# LIM and senescent cell antigen-like-containing domain protein (Lims1) in Rattus norvegicus [A0A8I5ZKY9]

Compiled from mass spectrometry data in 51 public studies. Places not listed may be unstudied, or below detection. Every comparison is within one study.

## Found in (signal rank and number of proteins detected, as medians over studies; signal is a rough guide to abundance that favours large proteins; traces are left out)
  lung; rank 620 of 7600 (2 studies, 610 to 640)
  right ventricle; rank 740 of 5300 (1 study)
  astrocytes; rank 640 of 3700 (1 study)
  right atrium; rank 840 of 5700 (1 study)
  left atrium; rank 880 of 5600 (1 study)
  heart left ventricle; rank 710 of 3300 (4 studies, 520 to 1400)
  left ventricle; rank 930 of 5400 (1 study)
  heart; rank 860 of 4400 (7 studies, 620 to 2500)
  neurointermediate lobe of pituitary; rank 1400 of 7400 (2 studies, 1300 to 1400)
  NR8383 cells; rank 1300 of 6000 (1 study)
  bone marrow mesenchymal stromal cells; rank 1400 of 7300 (1 study)
  primitive heart tube; rank 1400 of 7100 (1 study)
  colon; rank 810 of 1800 (1 study)
  kidney; rank 1600 of 6200 (4 studies, 1300 to 2100)
  heart primordium; rank 1800 of 7200 (1 study)
  glomerulus; rank 1700 of 6200 (1 study)
  thymus; rank 1300 of 3800 (1 study)
  trigeminal ganglion; rank 1500 of 4800 (1 study)
  R28 cells; rank 1500 of 4200 (1 study)
  oligodendrocyte precursor cells; rank 1400 of 3400 (1 study)
  submandibular gland; rank 1700 of 4700 (1 study)
  cardiac fibroblasts; rank 1300 of 2800 (1 study)
  INS-1E cells; rank 2500 of 10000 (1 study)
  cardiomyocytes; rank 1600 of 4000 (3 studies, 1300 to 2500)
  PC12 cells; rank 1800 of 3900 (1 study)
  hippocampus; rank 2700 of 8000 (3 studies, 2700 to 4500)
  liver; rank 1900 of 3700 (5 studies, 960 to 2400)
  brain; rank 2500 of 6100 (2 studies, 2400 to 2600)
  spinal cord; rank 2900 of 6700 (2 studies, 1100 to 4700)
  atrial cardiomyocytes; rank 2400 of 4400 (1 study)
  skeletal muscle; rank 2300 of 3400 (1 study)
  kidney tubules; rank 3100 of 5900 (1 study)
  frontal cortex; rank 3100 of 5800 (2 studies, 2200 to 4000)
  nucleus accumbens; rank 2800 of 4600 (1 study)
  cultured neuronal cells; rank 4400 of 6300 (1 study)

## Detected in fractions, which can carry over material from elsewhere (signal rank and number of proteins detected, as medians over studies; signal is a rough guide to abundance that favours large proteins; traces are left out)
  INS-1E cells, cytoplasm; rank 1500 of 6800 (1 study)

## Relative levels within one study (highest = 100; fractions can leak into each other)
  lung 100, kidney 22, skeletal muscle 16, testis 7
  fractions of INS-1E cells: cytoplasm 100, whole 48, nucleus 6, membranes 6

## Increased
  membrane-enriched fraction of rat L6 myoblast cell line differentiated into myotubes; 3 days of differentiation vs undifferentiated myoblasts: 1.6-fold (n=3)
  membrane-enriched fraction of rat L6 myoblast cell line differentiated into myotubes; 7-day myotubes vs undifferentiated myoblasts: 1.8-fold (n=3)

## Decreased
  angiotumoroids of primary rat breast tumor cells co-cultured with adipose-derived microvascular fragments in low-attachment culture vs spheroids of primary rat breast tumor cells grown in low-attachment culture; angiotumoroid (tumor cells plus microvascular fragments) vs tumor cell spheroid: 1.6-fold (n=4)
  angiotumoroids of primary rat breast tumor cells co-cultured with adipose-derived microvascular fragments in low-attachment culture vs spheroids of rat adipose-derived microvascular fragments grown in low-attachment culture; angiotumoroid (tumor cells plus microvascular fragments) vs microvascular fragment spheroid: 1.5-fold (n=4)

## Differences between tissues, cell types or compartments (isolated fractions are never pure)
  Rattus norvegicus INS-1E cells; cytoplasm vs total lysate: 1.6-fold higher (n=3)
  Rattus norvegicus INS-1E cells; membrane fraction vs total lysate: 10-fold lower (n=3)
  Rattus norvegicus INS-1E cells; nucleus vs total lysate: 7.7-fold lower (n=3)
  Rattus norvegicus; tubules vs glomeruli, after ex vivo perifusion: 5.8-fold lower (n=3)
  Rattus norvegicus; lung vs kidney: 4.2-fold higher (n=4)
  Rattus norvegicus; testis vs kidney: 3.1-fold lower (n=4)